Lysine acetylation sites in human HAP1 cells expressing catalytically inactive HDAC1

Human HAP1 cells carrying a catalytically inactive HDAC1 transgene in the AAVS1 safe-harbour locus, with the endogenous HDAC1 still present, were compared with wild-type cells. Inactive HDAC1 can enter the normal HDAC1/2 corepressor complexes and so can dampen their activity. Acetyl-lysine peptides were enriched by immunoaffinity.

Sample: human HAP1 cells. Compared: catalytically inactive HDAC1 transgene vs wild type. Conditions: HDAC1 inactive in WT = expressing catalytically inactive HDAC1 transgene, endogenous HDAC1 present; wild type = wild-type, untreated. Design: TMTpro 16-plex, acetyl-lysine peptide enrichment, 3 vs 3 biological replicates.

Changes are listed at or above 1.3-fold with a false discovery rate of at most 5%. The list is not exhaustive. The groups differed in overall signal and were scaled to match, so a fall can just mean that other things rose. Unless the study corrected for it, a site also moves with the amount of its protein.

Of 19764 acetylation sites tested, 10 were higher and 1 lower in “HDAC1 inactive in WT” than in “wild type”.

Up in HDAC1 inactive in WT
- TCEAL2 K52 [Q9H3H9] [4.2-fold, 2/2 agree, q=0.04]
- MTA2 K592 [O94776] [4.1-fold, 3/3 agree, q=0.04]
- HDAC1 K438 [Q13547] [3.9-fold, 2/2 agree, q=0.04]
- HDAC1 K412 [Q13547] [3.7-fold, 3/3 agree, q=0.04]
- HDAC1 K469 [Q13547] [3.1-fold, 2/2 agree, q=0.04]
- PAX2 K98 [Q02962] [3-fold, 2/2 agree, q=0.04]
- HMGN5 K131 [P82970] [2.8-fold, 3/3 agree, q=0.04]
- HOXD8 K12 [P13378] [2.2-fold, 3/3 agree, q=0.04]
- SP110 K199 [Q9HB58] [2.1-fold, 3/3 agree, q=0.04]
- CCND2 K45 [P30279] [2.1-fold, 3/3 agree, q=0.04]

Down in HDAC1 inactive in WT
- GPC3 K340 [P51654] [1.9-fold, 3/3 agree, q=0.04]

HDAC1's own sites rise, partly because the transgene adds HDAC1 protein on top of the endogenous enzyme. MTA2 K592, a NuRD subunit, and sites on developmental regulators such as PAX2 and HOXD8 also rise. The line is a single engineered clone.